Title: Caenorhabditis elegans snr-7 – Probable small nuclear ribonucleoprotein G

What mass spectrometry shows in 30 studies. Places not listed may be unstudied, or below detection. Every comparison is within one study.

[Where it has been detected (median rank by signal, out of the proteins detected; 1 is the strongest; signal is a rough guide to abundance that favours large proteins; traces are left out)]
• L4 larva: rank 540 of 6000 (1 study)
• whole body: rank 660 of 5100 (8 studies, middle half 500 to 1300)
• gonad: rank 560 of 2500 (1 study)
• young adult: rank 900 of 4900 (3 studies, 460 to 2200)
• whole worm: rank 520 of 1400 (1 study)
• whole organism: rank 1300 of 3800 (7 studies, 260 to 2200)
• intestine: rank 1000 of 2100 (1 study)
• whole animal: rank 1600 of 4700 (4 studies, 750 to 1900)
• larva: rank 2100 of 3300 (1 study)

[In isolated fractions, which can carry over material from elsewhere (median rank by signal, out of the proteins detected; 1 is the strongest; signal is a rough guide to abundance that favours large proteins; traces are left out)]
• L4 larva, mitochondria: rank 580 of 5900 (1 study)
• whole-animal lysate, soluble fraction: rank 740 of 4000 (1 study)

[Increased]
• adult day 10 vs adult day 5 — single whole adult Caenorhabditis elegans worms — 1.5x (n=10)
• mobility class C vs mobility class A — single whole aged Caenorhabditis elegans worms — 1.8x (n=10)
• mobility class C vs mobility class B — single whole aged Caenorhabditis elegans worms — 1.9x (n=10)
• day 6 vs day 0, wild type — insoluble protein aggregates from Caenorhabditis elegans — 1.8x (n=3)
• day 5 vs day 1 of adulthood, wild type — whole adult C. elegans worms — 2.3x (n=4)
• daf-2(e1370) vs wild type, both at day 15 of adulthood — whole adult C. elegans worms — 1.6x (n=4)

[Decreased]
• rpn-6 RNAi vs empty vector RNAi — whole day 5 adult Caenorhabditis elegans worms — 1.8x (n=3)

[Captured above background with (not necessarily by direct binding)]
• GFP-SNA-1 anti-GFP pull-down vs control beads — immunoprecipitates from embryonic extract of Caenorhabditis elegans expressing GFP-tagged SNA-1 — quantified only in SNA-1 pull-down (n=3)
• SNA-2::GFP pull-down vs control beads — anti-GFP pull-downs from embryo extracts of C. elegans expressing SNA-2::GFP — quantified only in SNA-2 GFP IP (n=4)
• SNA-2::GFP pull-down vs control beads, DMSO-treated embryos — anti-GFP pull-downs from embryo extracts of C. elegans expressing SNA-2::GFP and auxin-degron-tagged SNA-3 — quantified only in DMSO GFP IP (n=3)
• SNA-2::GFP pull-down vs control beads, 5-Ph-IAA-AM-treated embryos — anti-GFP pull-downs from embryo extracts of C. elegans expressing SNA-2::GFP and auxin-degron-tagged SNA-3 — quantified only in auxin GFP IP (n=3)
• UNC-45-miniTurbo proximity labelling vs UNC-45-FLAG negative control — streptavidin pull-downs from young adult Caenorhabditis elegans with transgenes expressed in body wall muscle — quantified only in UNC-45 miniTurbo (n=5)

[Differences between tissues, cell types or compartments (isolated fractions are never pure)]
• gonad vs intestine, single-worm tissue — Caenorhabditis elegans — 2.8x higher (n=6)
• gonad vs intestine, tissue pooled from five worms — Caenorhabditis elegans — 1.7x higher (n=4)
• gonad vs intestine — Caenorhabditis elegans — 4.2x higher (n=3)